# Tear proteome change 18 h after corneal abrasion in male wild-type mice

Adult male Pax6+/+ control mice had the corneal epithelium of the right eye removed by abrasion. Tears from that eye collected 18 h later were compared with tears taken from the same eyes before injury. Abrasion triggers inflammation, leakage of plasma onto the eye surface, and epithelial repair.

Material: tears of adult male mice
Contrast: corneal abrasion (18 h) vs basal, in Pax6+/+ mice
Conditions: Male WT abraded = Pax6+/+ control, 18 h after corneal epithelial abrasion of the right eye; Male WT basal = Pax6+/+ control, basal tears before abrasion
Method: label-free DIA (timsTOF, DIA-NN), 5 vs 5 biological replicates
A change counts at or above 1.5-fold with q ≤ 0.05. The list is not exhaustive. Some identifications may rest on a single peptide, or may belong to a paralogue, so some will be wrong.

Of 1354 proteins tested, 41 were higher and 30 lower in “Male WT abraded” than in “Male WT basal”.

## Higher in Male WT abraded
symbol,accession,factor,replicates_agreeing
Serpina1c,Q00896,12-fold,5/5
Serpina1b,P22599,10-fold,5/5
Alb,P07724,9.9-fold,5/5
Tf,Q921I1,9.1-fold,5/5
Hpx,Q91X72,8.3-fold,5/5
Ttr,P07309,7.8-fold,5/5
Apoa1,Q00623,6.1-fold,5/5
Ptma,P26350,4.4-fold,5/5
Anp32b,Q9EST5,3.8-fold,5/5
Serpina3n,Q91WP6,3.3-fold,5/5
Aldh1a3,Q9JHW9,2.7-fold,5/5
Slc3a2,P10852,2.7-fold,5/5
Irf6,P97431,2.6-fold,5/5
Phgdh,Q61753,2.1-fold,5/5
Psat1,Q99K85,1.9-fold,5/5
Atic,Q9CWJ9,1.9-fold,5/5
Myh9,Q8VDD5,1.6-fold,5/5
Tubb5,P99024,1.6-fold,5/5
Hsp90ab1,P11499,1.6-fold,5/5
Rplp2,P99027,1.6-fold,5/5
Mthfd1,Q922D8,1.6-fold,5/5
Dars1,Q922B2,1.6-fold,5/5
Ywhah,P68510,1.6-fold,5/5
Stip1,Q60864,1.5-fold,5/5

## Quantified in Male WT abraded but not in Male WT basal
gene,accession,replicates_detected
Orm1,Q60590,4/5
S100a8,P27005,5/5
Tgfbi,P82198,5/5
Serpina1d,Q00897,5/5
Lum,P51885,5/5
Cfb,P04186,4/5
Ces1c,P23953,5/5
Kera,O35367,5/5
Rbp4,Q00724,5/5
Eif3j1/Eif3j2,Q3UGC7,4/5
Klk1b9,P15949,4/5
Kng1,O08677,5/5
Ngp,O08692,4/5
Lcp1,Q61233,4/5
Inhca,Q9DBD0,4/5
A2m,Q6GQT1,5/5
Ifi211/Ifi205a,P0DOV1,4/5

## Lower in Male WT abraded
gene_name,protein_id,factor,replicates_agreeing
Psca,P57096,3.4-fold,5/5
Aqp5,Q9WTY4,2.7-fold,5/5
Ly6g6c,Q9Z1Q4,2.4-fold,4/4
Mal2,Q8BI08,2.3-fold,5/5
Mab21l4,Q8CEZ4,2.3-fold,5/5
Anxa9,Q9JHQ0,2.2-fold,2/2
Prss27,Q8BJR6,2.2-fold,4/4
Znf185,Q62394,2.1-fold,5/5
Scel,Q9EQG3,2.1-fold,5/5
Muc4,Q8JZM8,2-fold,5/5
Nccrp1,G3X9C2,1.9-fold,5/5
Upk3bl1,Q9D701,1.9-fold,5/5
Ppl,Q9R269,1.9-fold,5/5
Eps8l2,Q99K30,1.9-fold,5/5
Gpcpd1,Q8C0L9,1.8-fold,3/3
Aldh3b2,E9Q3E1,1.8-fold,5/5
Acadm,P45952,1.8-fold,5/5
Evpl,Q9D952,1.8-fold,5/5
Slc25a4,P48962,1.7-fold,5/5
Q91Z58,Q91Z58,1.7-fold,5/5
Anxa2,P07356,1.7-fold,5/5
Hebp2,Q9WU63,1.7-fold,5/5
Upk1b,Q9Z2C6,1.7-fold,5/5
Sri,Q6P069,1.6-fold,5/5
Eppk1,Q8R0W0,1.6-fold,5/5
Gnb1,P62874,1.6-fold,5/5
Tjp1,P39447,1.6-fold,3/3
Arg1,Q61176,1.6-fold,5/5
Gsto1,O09131,1.6-fold,5/5

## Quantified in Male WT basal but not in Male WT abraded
gene,protein_id,replicates_detected
Plekhs1,Q8BW88,4/5

The increases are led by plasma proteins (alpha-1-antitrypsins, albumin, transferrin, hemopexin, transthyretin) and include S100-A8, alpha-1-acid glycoprotein and stromal lumican and keratocan. Enzymes of serine synthesis (PHGDH, PSAT1) and several translation and chaperone proteins also rise. Markers of the ocular surface epithelium such as aquaporin-5, mucin-4, periplakin and sciellin decrease.